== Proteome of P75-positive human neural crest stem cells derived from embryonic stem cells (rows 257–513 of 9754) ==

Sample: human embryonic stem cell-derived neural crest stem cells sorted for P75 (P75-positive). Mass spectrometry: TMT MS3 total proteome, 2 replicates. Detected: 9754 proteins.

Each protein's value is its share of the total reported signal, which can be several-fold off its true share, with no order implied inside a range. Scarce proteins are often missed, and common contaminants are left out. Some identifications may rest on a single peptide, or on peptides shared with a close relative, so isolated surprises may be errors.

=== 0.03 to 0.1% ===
• AASS [Q9UDR5]
• ACACA [Q13085]
• ACO2 [Q99798]
• ACTG1 [P63261]
• ADD1 [P35611]
• ADD3 [Q9UEY8]
• ADH5 [P11766]
• ADNP [Q9H2P0]
• AFG3L2 [Q9Y4W6]
• AIFM1 [O95831]
• ALDH1A2 [O94788]
• ANP32A [P39687]
• AP2A1 [O95782]
• AP3B1 [O00203]
• AP3D1 [O14617]
• API5 [Q9BZZ5]
• ARCN1 [P48444]
• ARPC2 [O15144]
• ATIC [P31939]
• ATP2A2 [P16615]
• ATP5F1B [P06576]
• BASP1 [P80723]
• BAZ1B [Q9UIG0]
• BCLAF1 [Q9NYF8]
• CAPRIN1 [Q14444]
• CBX5 [P45973]
• CCAR1 [Q8IX12]
• CCT4 [P50991]
• CDC42BPB [Q9Y5S2]
• CDK11B [P21127]
• CKAP5 [Q14008]
• CNBP [P62633]
• COL11A1 [P12107]
• COL5A2 [P05997]
• COLGALT1 [Q8NBJ5]
• COPB1 [P53618]
• COPG1 [Q9Y678]
• COPS2 [P61201]
• COPS4 [Q9BT78]
• COTL1 [Q14019]
• CRMP1 [Q14194]
• CRTAP [O75718]
• CSDE1 [O75534]
• CTNNB1 [P35222]
• CTNND1 [O60716]
• CTTN [Q14247]
• CUL3 [Q13618]
• CUL4B [Q13620]
• DCTN1 [Q14203]
• DCTN2 [Q13561]
• DDX1 [Q92499]
• DDX21 [Q9NR30]
• DDX23 [Q9BUQ8]
• DDX39B [Q13838]
• DDX3X [O00571]
• DDX42 [Q86XP3]
• DDX46 [Q7L014]
• DDX5 [P17844]
• DHX15 [O43143]
• DNAJC8 [O75937]
• DOCK7 [Q96N67]
• DPYSL3 [Q14195]
• EEF1A1 [P68104]
• EEF1G [P26641]
• EFTUD2 [Q15029]
• EIF3J [O75822]
• EIF3L [Q9Y262]
• EIF4A3 [P38919]
• EIF4G2 [P78344]
• EIF5 [P55010]
• EIF5A [P63241]
• EIF5B [O60841]
• ELAVL1 [Q15717]
• ENO3 [P13929]
• ETF1 [P62495]
• EZR [P15311]
• FERMT2 [Q96AC1]
• FH [P07954]
• FKBP3 [Q00688]
• FKBP5 [Q13451]
• FN1 [P02751]
• FUS [P35637]
• G6PD [P11413]
• GARS1 [P41250]
• GFPT1 [Q06210]
• GMPS [P49915]
• GNAI2 [P04899]
• GPC4 [O75487]
• GPI [P06744]
• GSPT1 [P15170]
• HADHA [P40939]
• HCFC1 [P51610]
• HDGF [P51858]
• HK1 [P19367]
• HMGA1 [P17096]
• HNRNPA2B1 [P22626]
• HNRNPH1 [P31943]
• HNRNPL [P14866]
• HP1BP3 [Q5SSJ5]
• HSD17B4 [P51659]
• HSPA1B [P0DMV9]
• HSPB1 [P04792]
• HSPH1 [Q92598]
• HTATSF1 [O43719]
• HUWE1 [Q7Z6Z7]
• IARS1 [P41252]
• IDH2 [P48735]
• IGF2BP2 [Q9Y6M1]
• IMMT [Q16891]
• IMPDH2 [P12268]
• IPO5 [O00410]
• ISYNA1 [Q9NPH2]
• KDM3B [Q7LBC6]
• KHDRBS1 [Q07666]
• KIF5B [P33176]
• KLC1 [Q07866]
• KPNB1 [Q14974]
• LAMC1 [P11047]
• LARP1 [Q6PKG0]
• LARS1 [Q9P2J5]
• LASP1 [Q14847]
• LGALS1 [P09382]
• LIG3 [P49916]
• LIMA1 [Q9UHB6]
• LRPAP1 [P30533]
• MACROH2A1 [O75367]
• MAP1A [P78559]
• MARCKSL1 [P49006]
• MAT2A [P31153]
• MCM3 [P25205]
• MCM4 [P33991]
• MCM5 [P33992]
• MCM6 [Q14566]
• MDH1 [P40925]
• MDH2 [P40926]
• MDN1 [Q9NU22]
• MIA3 [Q5JRA6]
• MKI67 [P46013]
• MSH6 [P52701]
• MYBBP1A [Q9BQG0]
• NCKAP1 [Q9Y2A7]
• NEK9 [Q8TD19]
• NME2 [P22392]
• NONO [Q15233]
• NOP58 [Q9Y2X3]
• NSF [P46459]
• NUP133 [Q8WUM0]
• NUP155 [O75694]
• NUP205 [Q92621]
• NUP214 [P35658]
• PA2G4 [Q9UQ80]
• PABPC4 [Q13310]
• PAFAH1B1 [P43034]
• PAICS [P22234]
• PALM2AKAP2 [Q9Y2D5]
• PCNA [P12004]
• PDCD11 [Q14690]
• PDCD6IP [Q8WUM4]
• PDS5A [Q29RF7]
• PDS5B [Q9NTI5]
• PFAS [O15067]
• PFN1 [P07737]
• PLCG1 [P19174]
• PLOD1 [Q02809]
• PNN [Q9H307]
• POLR2A [P24928]
• PPA2 [Q9H2U2]
• PPAT [Q06203]
• PPP1R12A [O14974]
• PPP2R1A [P30153]
• PREP [P48147]
• PRMT1 [Q99873]
• PSAT1 [Q9Y617]
• PSIP1 [O75475]
• PSMA1 [P25786]
• PSMA5 [P28066]
• PSMA7 [O14818]
• PSMD1 [Q99460]
• PSMD11 [O00231]
• PSMD3 [O43242]
• PSPC1 [Q8WXF1]
• PYGL [P06737]
• QARS1 [P47897]
• QPRT [Q15274]
• RACK1 [P63244]
• RAI14 [Q9P0K7]
• RALY [Q9UKM9]
• RANGAP1 [P46060]
• RARS1 [P54136]
• RBM14 [Q96PK6]
• RBM25 [P49756]
• RBM4 [Q9BWF3]
• RBMXL1 [Q96E39]
• RCC2 [Q9P258]
• RCN2 [Q14257]
• RPA1 [P27694]
• RPL10 [P27635]
• RPL10A [P62906]
• RPL12 [P30050]
• RPL13 [P26373]
• RPL18 [Q07020]
• RPL27A [P46776]
• RPL7A [P62424]
• RPL8 [P62917]
• RPN1 [P04843]
• RPS10 [P46783]
• RPS11 [P62280]
• RPS16 [P62249]
• RPS23 [P62266]
• RPS9 [P46781]
• RUVBL1 [Q9Y265]
• SAFB2 [Q14151]
• SEPTIN7 [Q16181]
• SERBP1 [Q8NC51]
• SLC25A5 [P05141]
• SLK [Q9H2G2]
• SMARCC2 [Q8TAQ2]
• SMCHD1 [A6NHR9]
• SND1 [Q7KZF4]
• SNRNP70 [P08621]
• SPAG9 [O60271]
• SRP72 [O76094]
• SRRM2 [Q9UQ35]
• SRRT [Q9BXP5]
• SSRP1 [Q08945]
• STRAP [Q9Y3F4]
• SUPT16H [Q9Y5B9]
• SVIL [O95425]
• SYNCRIP [O60506]
• TAF15 [Q92804]
• TCERG1 [O14776]
• TCOF1 [Q13428]
• TCP1 [P17987]
• TPI1 [P60174]
• TPM1 [P09493]
• TPM4 [P67936]
• TPP2 [P29144]
• TPT1 [P13693]
• TRIM71 [Q2Q1W2]
• TUBB2A [Q13885]
• TUFM [P49411]
• TXNDC5 [Q8NBS9]
• U2SURP [O15042]
• UBA6 [A0AVT1]
• UBR4 [Q5T4S7]
• UBTF [P17480]
• UGP2 [Q16851]
• USO1 [O60763]
• USP7 [Q93009]
• USP9X [Q93008]
• VARS1 [P26640]
• WNK1 [Q9H4A3]
• XPNPEP1 [Q9NQW7]
• XRN2 [Q9H0D6]
• YLPM1 [P49750]
• ZNF638 [Q14966]
• ZYX [Q15942]